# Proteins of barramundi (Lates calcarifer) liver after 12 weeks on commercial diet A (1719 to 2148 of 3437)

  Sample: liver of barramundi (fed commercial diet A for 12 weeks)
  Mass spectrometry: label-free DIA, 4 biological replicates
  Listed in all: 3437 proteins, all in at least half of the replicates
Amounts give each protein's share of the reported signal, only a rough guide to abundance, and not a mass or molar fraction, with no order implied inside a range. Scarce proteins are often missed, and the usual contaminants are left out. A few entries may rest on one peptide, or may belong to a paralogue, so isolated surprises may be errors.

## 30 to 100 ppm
  A0A4W6BLF3 UPAR/Ly6 domain-containing protein
  A0A4W6BTT6 Carboxypeptidase (EC 3.4.16.-)
  A0A4W6C0F5 Immunoglobulin V-set domain-containing protein
  A0A4W6C1S2 Calcium-transporting ATPase (EC 7.2.2.10)
  A0A4W6C2V2 UPAR/Ly6 domain-containing protein
  A0A4W6C4A9 Ion transport domain-containing protein
  A0A4W6C6V6 Carnitine palmitoyltransferase 1A2b
  A0A4W6CC08 Si:ch73-22o12.1
  A0A4W6CEV0 Barrier-to-autointegration factor-like protein (Barrier-to-autointegration factor 2)
  A0A4W6CF94 Ig-like domain-containing protein
  A0A4W6CI67 Protoporphyrinogen oxidase (EC 1.3.3.4)
  A0A4W6CK09 Ig-like domain-containing protein
  A0A4W6CKT0 Ig-like domain-containing protein
  A0A4W6CKX7 Ubiquinol-cytochrome c reductase, complex III subunit XI
  A0A4W6CLP6 Ig-like domain-containing protein
  A0A4W6CND9 Ubiquitin-like domain-containing protein
  A0A4W6CUC2 Melanoma cell adhesion molecule b
  A0A4W6CXQ4 Coiled-coil-helix-coiled-coil-helix domain containing 6a
  A0A4W6CXS3 UDP-glucuronosyltransferase (EC 2.4.1.17)
  A0A4W6CYN3 E1 ubiquitin-activating enzyme (EC 6.2.1.45)
  A0A4W6D0R3 Uncharacterized protein
  A0A4W6D2S5 GTPase IMAP family member 8 (Immune-associated nucleotide-binding protein 9)
  A0A4W6D4B6 FZ domain-containing protein
  A0A4W6D5M9 NACHT domain-containing protein
  A0A4W6D5T1 G1 to S phase transition 1, like
  A0A4W6D6I1 Ig-like domain-containing protein
  A0A4W6DFL0 Tropomyosin 3
  A0A4W6DM07 GH18 domain-containing protein
  A0A4W6DQT3 VWFA domain-containing protein
  A0A4W6DUN0 Chitinase domain-containing protein 1
  A0A4W6DWA0 Uncharacterized protein
  A0A4W6DWJ8 AIG1-type G domain-containing protein
  A0A4W6DWN4 Glyoxylate reductase/hydroxypyruvate reductase
  A0A4W6DXY6 Receptor expression-enhancing protein
  A0A4W6E039 Methylmalonyl-CoA mutase, mitochondrial (EC 5.4.99.2) (Methylmalonyl-CoA isomerase)
  A0A4W6E072 Soluble scavenger receptor cysteine-rich domain-containing protein SSC5D
  A0A4W6E548 Thiosulfate sulfurtransferase like domain containing 3
  A0A4W6E6S2 C1q domain-containing protein
  A0A4W6EBS3 Serine/threonine-protein phosphatase (EC 3.1.3.16)
  A0A4W6EGT4 AFG3-like AAA ATPase 1
  A0A4W6EGV8 Malate dehydrogenase, mitochondrial (EC 1.1.1.37)
  A0A4W6EI93 Solute carrier family 12 member 10, tandem duplicate 1
  A0A4W6EIG0 Apolipoprotein A-IV a
  A0A4W6EJG4 von Willebrand factor A domain containing 11
  A0A4W6EKW4 Ig-like domain-containing protein
  A0A4W6EQD3 Ig-like domain-containing protein
  A0A4W6F865 NACHT domain-containing protein
  A0A4W6FI08 F-box protein 2
  A0A4W6FLX2 Uncharacterized protein
  A0A4W6FMS2 Sushi domain-containing protein
  A0A4W6FPX8 Alkyl hydroperoxide reductase subunit C/ Thiol specific antioxidant domain-containing protein
  A0A4W6FQ01 Collagen, type VI, alpha 3
  A0A4W6FSF6 Uncharacterized protein
  A0A4W6FSI6 Apolipoprotein M
  A0A4W6FST2 Nucleoside diphosphate-linked moiety X motif 17
  A0A4W6FTB3 Uncharacterized protein
  A0A4W6FTU8 Uncharacterized protein
  A0A4W6FZX0 Pyruvate dehydrogenase E1 component subunit alpha, testis-specific form, mitochondrial (EC 1.2.4.1) (PDHE1-A type II)
  A0A4W6G243 Epidermal growth factor receptor pathway substrate 15
  A0A4W6G3X9 UBX domain-containing protein 4 (UBX domain-containing protein 2)
  A0A4W6GCR7 Peptidase S1 domain-containing protein
  AARSD1 Alanyl-tRNA synthetase domain containing 1
  ACOT11 Acyl-coenzyme A thioesterase 11
  ACP2 Lysosomal acid phosphatase (EC 3.1.3.2)
  ACSL4 long-chain-fatty-acid--CoA ligase (EC 6.2.1.3)
  ADISSP Adipose secreted signaling protein (UPF0687 protein C20orf27 homolog)
  ADRM1 ADRM1 26S proteasome ubiquitin receptor (Proteasomal ubiquitin receptor ADRM1)
  adssl Adenylosuccinate synthetase (AMPSase) (AdSS) (EC 6.3.4.4) (IMP--aspartate ligase)
  AFMID Arylformamidase
  AGPS Alkylglycerone-phosphate synthase (Alkyl-DHAP synthase) (EC 2.5.1.26)
  AIP peptidylprolyl isomerase (EC 5.2.1.8)
  AK1 Adenylate kinase isoenzyme 1
  AK4P3 GTP:AMP phosphotransferase AK3, mitochondrial (EC 2.7.4.10) (Adenylate kinase 3) (AK 3)
  ALDOC Fructose-bisphosphate aldolase (EC 4.1.2.13)
  AMDHD2 N-acetylglucosamine-6-phosphate deacetylase (EC 3.5.1.25)
  AP1M1 AP-1 complex subunit mu-1
  AP1M2 AP-1 complex subunit mu-2
  AP3M1 AP-3 complex subunit mu-1
  APEX1 exodeoxyribonuclease III (EC 3.1.11.2) (APEX nuclease) (Apurinic-apyrimidinic endonuclease 1)
  apoc2 Apolipoprotein C-II (Apo-CII) (ApoC-II) (Apolipoprotein C2)
  APRT Adenine phosphoribosyltransferase (EC 2.4.2.7)
  arhgap1 Rho GTPase-activating protein 1
  ARL1 ADP-ribosylation factor-like protein 1
  ARPC5 Actin-related protein 2/3 complex subunit 5
  aspscr1 ASPSCR1 tether for SLC2A4, UBX domain containing (Tether containing UBX domain for GLUT4)
  ATG3 Ubiquitin-like-conjugating enzyme ATG3 (Autophagy-related protein 3)
  ATP6V1C1 V-type proton ATPase subunit C
  atp6v1e1a ATPase H+ transporting V1 subunit E1a (V-type proton ATPase subunit E 1a)
  ATP6V1G1 V-type proton ATPase subunit G
  ATP6V1H V-type proton ATPase subunit H
  basp1 Brain acid soluble protein 1 homolog
  bcap29 Endoplasmic reticulum transmembrane protein
  BDH1 3-hydroxybutyrate dehydrogenase, type 1 (D-beta-hydroxybutyrate dehydrogenase, mitochondrial)
  bin2b Bridging integrator 2b
  BMP2K non-specific serine/threonine protein kinase (EC 2.7.11.1)
  BOLA2 BolA family member 2B (BolA-like protein 2 isoform X2)
  BRIX1 Ribosome biogenesis protein BRX1 homolog (Brix domain-containing protein 2)
  BSG Basigin
  C4orf33 Chromosome 4 open reading frame 33 (UPF0462 protein C4orf33 homolog isoform X1)
  cab39l1 Calcium binding protein 39, like 1
  CADM1 Cell adhesion molecule 1 (Synaptic cell adhesion molecule)
  CALU Calumenin a (Calumenin-A isoform X1)
  CASP3 Caspase-3 (EC 3.4.22.56)
  CAVIN2 Caveolae-associated protein 2a
  CCDC47 PAT complex subunit CCDC47 (Coiled-coil domain-containing protein 47)
  CDA Cytidine deaminase (EC 3.5.4.5) (Cytidine aminohydrolase)
  cdc42ep1a CDC42 effector protein (Rho GTPase binding) 1a (Cdc42 effector protein 1)
  cfl1l Non-muscle cofilin 1-like
  CISD2 CDGSH iron-sulfur domain-containing protein 2
  ckma creatine kinase (EC 2.7.3.2)
  CLIC1 Chloride intracellular channel protein
  CLIP1 CAP-GLY domain containing linker protein 1a
  CLPTM1 CLPTM1 regulator of GABA type A receptor forward trafficking (Lipid scramblase CLPTM1)
  CLPTM1L Lipid scramblase CLPTM1L (Cisplatin resistance-related protein 9) (Cleft lip and palate transmembrane protein 1-like protein)
  CLUH Clustered mitochondria protein homolog
  CLYBL Citramalyl-CoA lyase, mitochondrial (EC 2.3.3.9) (EC 3.1.2.30) (EC 4.1.3.25) ((3S)-malyl-CoA thioesterase) (Beta-methylmalate synthase) (Malate synthase)
  CMAS N-acylneuraminate cytidylyltransferase (EC 2.7.7.43)
  CNN1 Calponin
  COL12A1 Collagen alpha-1(XII) chain
  COL1A2 Collagen, type I, alpha 2
  COMTD1 Catechol O-methyltransferase domain-containing protein 1 (Catechol-O-methyltransferase domain containing 1)
  COPS4 COP9 signalosome complex subunit 4
  COPS7A COP9 constitutive photomorphogenic homolog subunit 7A
  CORO1A Coronin
  cpsf6 Cleavage and polyadenylation specificity factor subunit 6
  CRK Adapter molecule crk
  CSRP1 Cysteine and glycine-rich protein 1 (Cysteine-rich protein 1)
  ctbp1 C-terminal binding protein 1 (C-terminal-binding protein 1 isoform X2)
  ctsla Cathepsin La
  CTTN Cortactin
  CUTC Copper homeostasis protein cutC homolog
  CYFIP1 Cytoplasmic FMR1-interacting protein
  CYP51A1 Lanosterol 14-alpha demethylase (EC 1.14.14.154)
  CZIB CXXC motif containing zinc binding protein
  DCPS m7GpppX diphosphatase (EC 3.6.1.59)
  DDX17 RNA helicase
  DHCR24 Delta(24)-sterol reductase (EC 1.3.1.72) (24-dehydrocholesterol reductase) (3-beta-hydroxysterol Delta-24-reductase)
  DNM1L Dynamin-1-like protein (EC 3.6.5.5) (Interferon-induced GTP-binding protein Mx) (Interferon-inducible Mx protein)
  DNM2 Dynamin-2 (EC 3.6.5.5) (Interferon-induced GTP-binding protein Mx) (Interferon-inducible Mx protein)
  DOCK10 Dedicator of cytokinesis 10
  DPAGT1 UDP-N-acetylglucosamine--dolichyl-phosphate N-acetylglucosaminephosphotransferase
  dpysl2b Dihydropyrimidinase like 2b
  dpysl3 Dihydropyrimidinase like 3 (Dihydropyrimidinase-related protein 3 isoform X1)
  DSC3 Desmocollin 2 like (Desmocollin 2-like protein)
  DYSF Dysferlin, limb girdle muscular dystrophy 2B (autosomal recessive)
  EEF1E1 Eukaryotic translation elongation factor 1 epsilon-1
  EIF2B3 Translation initiation factor eIF2B subunit gamma (eIF2B GDP-GTP exchange factor subunit gamma)
  EIF2B4 Translation initiation factor eIF2B subunit delta (eIF2B GDP-GTP exchange factor subunit delta)
  EIF2B5 Translation initiation factor eIF2B subunit epsilon (eIF2B GDP-GTP exchange factor subunit epsilon)
  EIF3J Eukaryotic translation initiation factor 3 subunit J (eIF3j) (Eukaryotic translation initiation factor 3 subunit 1) (eIF-3-alpha) (eIF3 p35)
  EIF4A2 RNA helicase (EC 3.6.4.13)
  ELOVL6 Elongation of very long chain fatty acids protein 6
  EMC6 ER membrane protein complex subunit 6 (Transmembrane protein 93)
  ENOPH1 Enolase-phosphatase E1 (EC 3.1.3.77) (2,3-diketo-5-methylthio-1-phosphopentane phosphatase) (MASA homolog)
  ENOSF1 Mitochondrial enolase superfamily member 1 (EC 4.2.1.68) (L-fuconate dehydratase)
  EPB41L2 Erythrocyte membrane protein band 4.1 like 2
  epdl1 Ependymin-like 1
  ERAP1 Aminopeptidase (EC 3.4.11.-)
  ERLIN1 Erlin-1 (Endoplasmic reticulum lipid raft-associated protein 1)
  ERO1A ERO1-like protein alpha (Endoplasmic reticulum oxidoreductase alpha) (Oxidoreductin-1-L-alpha)
  EXOSC2 Exosome complex component RRP4 (Exosome component 2) (Ribosomal RNA-processing protein 4)
  F7 Coagulation factor VII, like
  FAM114A2 Family with sequence similarity 114 member A2 (Protein FAM114A2 isoform X1)
  FAM98A Family with sequence similarity 98 member A
  FECH Ferrochelatase (EC 4.98.1.1)
  FGF4 Fibroblast growth factor (FGF)
  FGG Fibrinogen gamma chain
  FN3KRP protein-ribulosamine 3-kinase (EC 2.7.1.172)
  FNTA Protein farnesyltransferase/geranylgeranyltransferase type-1 subunit alpha
  GADL1 Acidic amino acid decarboxylase GADL1 isoform X2 (Glutamate decarboxylase like 1)
  GALNT16 Polypeptide N-acetylgalactosaminyltransferase (EC 2.4.1.-) (Protein-UDP acetylgalactosaminyltransferase)
  GCH1 GTP cyclohydrolase 1
  gnai1 Guanine nucleotide-binding protein G(i) subunit alpha-1 (Adenylate cyclase-inhibiting G alpha protein)
  GOLPH3 Golgi phosphoprotein 3
  GORASP2 Golgi reassembly-stacking protein 2
  GPX4 Glutathione peroxidase
  GRB2 Growth factor receptor-bound protein 2b
  GRWD1 Glutamate-rich WD repeat-containing protein 1
  GSK3B Glycogen synthase kinase-3 beta (EC 2.7.11.26)
  GSS Glutathione synthetase (GSH-S) (EC 6.3.2.3)
  gstt2 glutathione transferase (EC 2.5.1.18)
  gyg2 glycogenin glucosyltransferase (EC 2.4.1.186)
  GYS1 Glycogen [starch] synthase (EC 2.4.1.11)
  HEXA Beta-hexosaminidase (EC 3.2.1.52)
  HHIPL1 HHIP like 1
  HIBCH 3-hydroxyisobutyryl-CoA hydrolase (HIB-CoA hydrolase) (HIBYL-CoA-H) (EC 3.1.2.4) (3-hydroxyisobutyryl-coenzyme A hydrolase)
  HMOX1 Heme oxygenase (EC 1.14.14.18)
  HNRNPK Heterogeneous nuclear ribonucleoprotein K
  HNRNPU Heterogeneous nuclear ribonucleoprotein U (Scaffold-attachment factor A)
  HSPB8 Heat shock protein b8 (Heat shock protein beta-8)
  HTATIP2 Oxidoreductase HTATIP2
  IDH3A Isocitrate dehydrogenase
  IER3IP1 Immediate early response 3-interacting protein 1
  IGF2BP3 Insulin-like growth factor 2 mRNA binding protein 3
  IGFALS Insulin-like growth factor binding protein, acid labile subunit (Insulin-like growth factor-binding protein complex acid labile subunit)
  IPO5 Importin-5 (Importin subunit beta-3) (Karyopherin beta-3) (Ran-binding protein 5)
  IPO7 Importin 7
  IQGAP1 IQ motif containing GTPase activating protein 1
  irf3 Interferon regulatory factor 3
  IVD Isovaleryl-CoA dehydrogenase, mitochondrial (EC 1.3.8.1) (EC 1.3.8.4) (Butyryl-CoA dehydrogenase)
  kng1 Cystatin kininogen-type domain-containing protein
  KPNA3 Importin subunit alpha
  KPNA4 Importin subunit alpha
  LACTB2 Endoribonuclease LACTB2 (Beta-lactamase-like protein 2)
  LAP3 Cytosol aminopeptidase
  LARP1 La ribonucleoprotein 1, translational regulator (La-related protein 1 isoform X1)
  LDHA L-lactate dehydrogenase (EC 1.1.1.27)
  LGMN legumain (EC 3.4.22.34)
  lims1 LIM domain-containing protein
  LMAN2 Lectin, mannose-binding 2
  LMNB1 Lamin-B1
  LOC108872694 Heterogeneous nuclear ribonucleoprotein L2
  LOC108873209 small monomeric GTPase (EC 3.6.5.2)
  LOC108873264 Properdin
  LOC108873479 5'-nucleotidase, cytosolic IB a (Cytosolic 5'-nucleotidase 1A)
  LOC108874011 ELAV-like protein
  LOC108874798 Abhydrolase domain containing 6, acylglycerol lipase (Monoacylglycerol lipase abhd6-A)
  LOC108875071 Plastin 1
  LOC108875625 Cytochrome c oxidase subunit
  LOC108877927 Tetraspanin 2b
  LOC108878770 Betaine--homocysteine S-methyltransferase 1
  LOC108879028 Cytochrome P450 2J2 (Cytochrome P450, family 2, subfamily AD, polypeptide 3)
  LOC108879373 UDP-N-acetylglucosamine transferase subunit ALG13 (EC 2.4.1.141)
  LOC108879848 Glycolipid transfer protein
  LOC108880692 Nectin-2 isoform X1 (Si:ch73-22o12.1)
  LOC108881856 Secreted protein C
  LOC108882143 Monocarboxylate transporter 2 (Solute carrier family 16 member 7)
  LOC108882336 Ig-like domain-containing protein
  LOC108882397 Nucleoside diphosphate kinase B (EC 2.7.4.6)
  LOC108883167 Protein S100 (S100 calcium-binding protein)
  LOC108883426 Desmoglein-2
  LOC108883916 non-specific serine/threonine protein kinase (EC 2.7.11.1)
  LOC108884246 Cathepsin Z (EC 3.4.18.1)
  LOC108888239 Arachidonate 12-lipoxygenase, 12R-type
  LOC108888426 Ig-like domain-containing protein
  LOC108888590 Pentraxin family member
  LOC108888878 trypsin (EC 3.4.21.4)
  LOC108888881 Protein S100 (S100 calcium-binding protein)
  LOC108889630 Pentraxin family member
  LOC108889988 Glutathione peroxidase
  LOC108891577 Lipase
  LOC108891975 Complement C1q subcomponent subunit C isoform X1
  LOC108892277 Serine/threonine-protein phosphatase (EC 3.1.3.16)
  LOC108900060 Activated leukocyte cell adhesion molecule a
  LOC108900400 Glutathione S-transferase A (Glutathione S-transferase rho)
  LOC108900506 Solute carrier family 38 member 5b
  LOC108902970 Hemoglobin cathodic subunit beta (Hemoglobin, beta adult 2)
  LOC127139014 Complement factor H-related protein 3 isoform X1
  LONP2 Lon protease homolog (EC 3.4.21.-)
  LPP LIM domain containing preferred translocation partner in lipoma (Lipoma-preferred partner)
  LRPAP1 Alpha-2-macroglobulin receptor-associated protein (Low density lipoprotein receptor-related protein associated protein 1)
  LRRFIP2 Leucine-rich repeat flightless-interacting protein 2
  LTA4H Leukotriene A-4 hydrolase (EC 3.3.2.6) (Leukotriene A(4) hydrolase)
  LYPLA2 palmitoyl-protein hydrolase (EC 3.1.2.22) (Palmitoyl-protein hydrolase)
  map2k6 mitogen-activated protein kinase kinase (EC 2.7.12.2)
  MAPK3 Mitogen-activated protein kinase (EC 2.7.11.24)
  mb Myoglobin
  MCCC2 Methylcrotonoyl-CoA carboxylase beta chain, mitochondrial
  ME1 Malic enzyme
  METAP1 Methionine aminopeptidase (EC 3.4.11.18)
  mettl26 Methyltransferase-like 26
  MFAP4 Microfibril associated protein 4 (Microfibril-associated glycoprotein 4)
  MFN2 Mitofusin 2
  MLEC Malectin
  MMAB Corrinoid adenosyltransferase MMAB (ATP:co(I)rrinoid adenosyltransferase MMAB)
  MOB4 MOB-like protein phocein (Mob1 homolog 3) (Mps one binder kinase activator-like 3) (Preimplantation protein 3)
  MOGS Mannosyl-oligosaccharide glucosidase (EC 3.2.1.106)
  MPC1 Mitochondrial pyruvate carrier
  MPI Mannose-6-phosphate isomerase (EC 5.3.1.8)
  MRPL1 Large ribosomal subunit protein uL1m (39S ribosomal protein L1, mitochondrial)
  MTREX Exosome RNA helicase MTR4 (EC 3.6.4.13) (Superkiller viralicidic activity 2-like 2) (TRAMP-like complex helicase)
  MYL9 Myosin, light chain 9a, regulatory
  MYLK Myosin light chain kinase
  MYO1E Osteoclast-stimulating factor 1
  NAA15 N-alpha-acetyltransferase 15, NatA auxiliary subunit
  NAGLU Alpha-N-acetylglucosaminidase (EC 3.2.1.50)
  nat16l N-acetyltransferase 16, like
  NAT2 arylamine N-acetyltransferase (EC 2.3.1.5)
  NDUFA9 NADH dehydrogenase [ubiquinone] 1 alpha subcomplex subunit 9, mitochondrial (Complex I-39kD) (NADH-ubiquinone oxidoreductase 39 kDa subunit)
  NDUFB9 NADH dehydrogenase [ubiquinone] 1 beta subcomplex subunit 9 (Complex I-B22) (NADH-ubiquinone oxidoreductase B22 subunit)
  NDUFS6 NADH dehydrogenase [ubiquinone] iron-sulfur protein 6, mitochondrial
  NDUFS8 NADH dehydrogenase [ubiquinone] iron-sulfur protein 8, mitochondrial (EC 7.1.1.2) (Complex I-23kD) (NADH-ubiquinone oxidoreductase 23 kDa subunit)
  NEU1 Sialidase-1 (EC 3.2.1.18) (Lysosomal sialidase) (N-acetyl-alpha-neuraminidase 1)
  NHLRC2 NHL repeat-containing protein 2
  NIT1 Deaminated glutathione amidase (EC 3.5.1.128) (Nitrilase homolog 1)
  nmi N-myc and STAT interactor (N-myc-interactor)
  NOP56 Nucleolar protein 56 (Nucleolar protein 5A)
  NOP58 Nucleolar protein 58 (Nucleolar protein 5)
  NPC2 NPC intracellular cholesterol transporter 2 (Epididymal secretory protein E1)
  NUBP1 Cytosolic Fe-S cluster assembly factor nubp1 (Nucleotide binding protein 1 (MinD homolog, E. coli))
  NUDC Nuclear migration protein nudC (Nuclear distribution protein C homolog)
  NUP133 Nuclear pore complex protein Nup133
  NUP210 Nuclear pore membrane glycoprotein 210 isoform X2 (Nucleoporin 210)
  NUP93 Nuclear pore complex protein Nup93
  OPA1 Dynamin-like GTPase OPA1, mitochondrial (EC 3.6.5.5) (Optic atrophy protein 1 homolog)
  OSBP Oxysterol-binding protein
  OSTF1 Osteoclast-stimulating factor 1
  PABPN1 Poly(A) binding protein, nuclear 1
  PACSIN3 Protein kinase C and casein kinase substrate in neurons 3 (Protein kinase C and casein kinase substrate in neurons protein 3)
  PARVA Parvin, alpha a
  pbxip1a Pre-B-cell leukemia homeobox interacting protein 1a (Pre-B-cell leukemia transcription factor-interacting protein 1 isoform X2)
  PDK1 Protein-serine/threonine kinase (EC 2.7.11.-)
  PDS5A PDS5 cohesin associated factor A
  PFKP ATP-dependent 6-phosphofructokinase (ATP-PFK) (Phosphofructokinase) (EC 2.7.1.11) (Phosphohexokinase)
  PHEX Phosphate regulating endopeptidase homolog, X-linked (Phosphate-regulating neutral endopeptidase PHEX isoform X1)
  phka1a Phosphorylase b kinase regulatory subunit
  PISD Phosphatidylserine decarboxylase proenzyme, mitochondrial (EC 4.1.1.65)
  PKN1 protein kinase C (EC 2.7.11.13)
  PKN2 protein kinase C (EC 2.7.11.13)
  PLA2G12B Group XIIB secretory phospholipase A2-like protein (Group XIII secretory phospholipase A2-like protein) (sPLA2-GXIIB)
  PLAA Phospholipase A-2-activating protein (Phospholipase A2-activating protein)
  PLBD1 Phospholipase B-like (EC 3.1.1.-)
  PLXNB2 Plexin b2a, tandem duplicate 1
  pnp4b Purine nucleoside phosphorylase (EC 2.4.2.1) (Inosine-guanosine phosphorylase)
  PPCS Phosphopantothenate--cysteine ligase (EC 6.3.2.51) (Phosphopantothenoylcysteine synthetase)
  PPIF Peptidyl-prolyl cis-trans isomerase (PPIase) (EC 5.2.1.8)
  PPM1B protein-serine/threonine phosphatase (EC 3.1.3.16)
  PPP1R3G Protein phosphatase 1 regulatory subunit 3G
  PPP2R5D Serine/threonine protein phosphatase 2A regulatory subunit
  PPP4C Serine/threonine-protein phosphatase (EC 3.1.3.16)
  PRELP Prolargin (Proline/arginine-rich end leucine-rich repeat protein)
  PRKAA1 5'-AMP-activated protein kinase catalytic subunit alpha-1
  PRPF40A Pre-mRNA-processing factor 40 homolog A (Formin-binding protein 11) (Formin-binding protein 3)
  PRPF8 Pre-mRNA-processing-splicing factor 8 (Splicing factor Prp8)
  PSMA2 Proteasome subunit alpha type
  PSMB10 Proteasome subunit beta
  PSMB8 Proteasome subunit beta
  PSMB9 Proteasome subunit beta
  PSMD9 26S proteasome non-ATPase regulatory subunit 9 (26S proteasome regulatory subunit p27)
  PTBP1 Polypyrimidine tract-binding protein 1
  ptgdsa Prostaglandin D2 synthase a
  PTRH2 Peptidyl-tRNA hydrolase 2, mitochondrial (EC 3.1.1.29)
  PYGM Alpha-1,4 glucan phosphorylase (EC 2.4.1.1)
  QPRT Nicotinate-nucleotide pyrophosphorylase [carboxylating] (EC 2.4.2.19) (Quinolinate phosphoribosyltransferase [decarboxylating])
  RAB14 Ras-related protein Rab-14 (EC 3.6.5.2)
  rab1ba ZRAB1B, member RAS oncogene family a
  RAB5A small monomeric GTPase (EC 3.6.5.2)
  RAB8A small monomeric GTPase (EC 3.6.5.2)
  RABGAP1L RAB GTPase activating protein 1 like
  RAD23A UV excision repair protein RAD23
  rad23ab UV excision repair protein RAD23
  RASA1 Ras GTPase-activating protein 1 (Ras p21 protein activator) (p120GAP)
  RBBP7 Retinoblastoma binding protein 4, like
  RBM12 Copine-1 isoform X1 (RNA binding motif protein 12)
  RCC1 Regulator of chromosome condensation 1
  rdh12l Retinol dehydrogenase 12, like
  RER1 Protein RER1
  rpz5 Rapunzel 5
  RTCA RNA 3'-terminal phosphate cyclase (EC 6.5.1.4) (RNA terminal phosphate cyclase domain-containing protein 1)
  RTN1 Reticulon
  RUVBL1 RuvB-like helicase (EC 3.6.4.12)
  RUVBL2 RuvB-like helicase (EC 3.6.4.12)
  SAA1 Serum amyloid A protein
  SBDS Ribosome maturation protein SBDS
  SCAMP2 Secretory carrier-associated membrane protein (Secretory carrier membrane protein)
  scamp4 Secretory carrier-associated membrane protein (Secretory carrier membrane protein)
  scarb2c Scavenger receptor class B, member 2c
  SCD stearoyl-CoA 9-desaturase (EC 1.14.19.1)
  SCRIB Protein scribble homolog
  sdcbp2 Syndecan binding protein (syntenin) 2 (Syntenin-2)
  SDF2L1 Stromal cell-derived factor 2-like 1 (Stromal cell-derived factor 2-like protein 1)
  SDHB Succinate dehydrogenase [ubiquinone] iron-sulfur subunit, mitochondrial (EC 1.3.5.1)
  SEC23B Protein transport protein SEC23
  SEC31A Protein transport protein Sec31A (SEC31-like protein 1) (SEC31-related protein A)
  SELENOT Selenoprotein T
  SEPTIN9 Neuronal-specific septin-3 isoform X1 (Neuronal-specific septin-3 isoform X2) (Septin 9a)
  serpinf1 Pigment epithelium-derived factor
  serpinf2b Serpin peptidase inhibitor, clade F (Alpha-2 antiplasmin, pigment epithelium derived factor), member 2b
  SF3B3 Splicing factor 3B subunit 3
  SFXN5 Sidoreflexin
  sh3bp1 Pdgfa associated protein 1a (SH3-domain binding protein 1)
  shc2 SHC (Src homology 2 domain containing) transforming protein 2 (SHC-transforming protein 2 isoform X1)
  si:ch211-175m2.5 Si:ch211-175m2.5
  si:dkey-26c10.5 C-type lectin domain family 2 member D isoform X1 (Si:dkey-26c10.5)
  SIGMAR1 Sigma non-opioid intracellular receptor 1 (Sigma 1-type opioid receptor)
  SKP1 S-phase kinase-associated protein 1
  SLC1A3 Amino acid transporter
  SLC1A4 Amino acid transporter
  SLC22A16 Solute carrier family 22 member 16 (Carnitine transporter 2)
  SLC25A11 Mitochondrial 2-oxoglutarate/malate carrier protein (Solute carrier family 25 member 11)
  SLC2A5 Solute carrier family 2, facilitated glucose transporter member 5 (Fructose transporter) (Glucose transporter type 5, small intestine)
  SLC31A1 Copper transport protein
  SMG6 Telomerase-binding protein EST1A (EC 3.1.-.-)
  SMYD5 Protein-lysine N-trimethyltransferase SMYD5
  SNAP23 Synaptosomal-associated protein
  SNX6 Sorting nexin
  SPCS2 Signal peptidase complex subunit 2
  SPRYD4 SPRY domain containing 4 (SPRY domain-containing protein 4)
  SPTB Spectrin beta chain
  SPTLC1 Serine palmitoyltransferase 1 (EC 2.3.1.50) (Long chain base biosynthesis protein 1) (Serine-palmitoyl-CoA transferase 1)
  SRP19 Signal recognition particle 19 kDa protein
  SRSF2 Serine/arginine-rich splicing factor 2 (Splicing component, 35 kDa) (Splicing factor SC35) (Splicing factor, arginine/serine-rich 2)
  STRAP Serine-threonine kinase receptor-associated protein
  STX7 Syntaxin-7
  TBCEL Tubulin folding cofactor E-like a (Tubulin-specific chaperone cofactor E-like protein)
  TBL2 Transducin beta like 2 (Transducin beta-like protein 2)
  TECR Very-long-chain enoyl-CoA reductase (EC 1.3.1.93) (Synaptic glycoprotein SC2) (Trans-2,3-enoyl-CoA reductase)
  TGM1 Protein-glutamine gamma-glutamyltransferase K (EC 2.3.2.13) (Epidermal TGase) (Transglutaminase K) (Transglutaminase-1)
  TIMM13 Mitochondrial import inner membrane translocase subunit
  TIMM44 Mitochondrial import inner membrane translocase subunit TIM44
  TMCO1 Calcium load-activated calcium channel (CLAC channel)
  TMED7 Transmembrane emp24 domain-containing protein 7 (p24 family protein gamma-3) (p27)
  TMX1 Thioredoxin-related transmembrane protein 1 (Protein disulfide-isomerase TMX1) (Thioredoxin domain-containing protein 1)
  TOMM40 Translocase of outer mitochondrial membrane 40 homolog (yeast)
  TOP1 DNA topoisomerase I (EC 5.6.2.1) (DNA topoisomerase 1)
  TPD52 Tumor protein D52
  TPD52L1 Tpd52 like 1 (Tumor protein D53 isoform X4)
  tradd Tumor necrosis factor receptor type 1-associated DEATH domain protein
  trim25 E3 ubiquitin/ISG15 ligase TRIM25 isoform X2 (Tripartite motif containing 25)
  triobpb TRIO and F-actin binding protein b
  TXNDC12 Thioredoxin domain-containing protein 12 (EC 1.8.4.2)
  UBE2D3 E2 ubiquitin-conjugating enzyme (EC 2.3.2.23)
  ube2v1 Ubiquitin-conjugating enzyme E2 variant 1
  UFSP2 Ufm1-specific protease 2
  UGDH UDP-glucose 6-dehydrogenase (EC 1.1.1.22)
  UPF1 ATP-dependent helicase RENT1
  UQCR10 Complex III subunit 9
  UQCRB Cytochrome b-c1 complex subunit 7
  UQCRQ Cytochrome b-c1 complex subunit 8 (Complex III subunit 8)
  VBP1 Prefoldin subunit 3
  VPS26A VPS26, retromer complex component A
  VPS36 Vacuolar protein-sorting-associated protein 36 (ESCRT-II complex subunit VPS36)
  VTA1 Vacuolar protein sorting-associated protein VTA1 homolog
  WARS1 Tryptophan--tRNA ligase, cytoplasmic (EC 6.1.1.2) (Tryptophanyl-tRNA synthetase)
  wbp4 WW domain-binding protein 4
  XPNPEP1 Xaa-Pro aminopeptidase 1
  XPO1 Exportin-1 (Chromosome region maintenance 1 protein homolog)
  XRCC6 DNA helicase (EC 3.6.4.12)
  zgc:101858 3-oxoacyl-[acyl-carrier-protein] reductase FabG (Zgc:101858)
  zgc:113516 ethanolamine kinase (EC 2.7.1.82)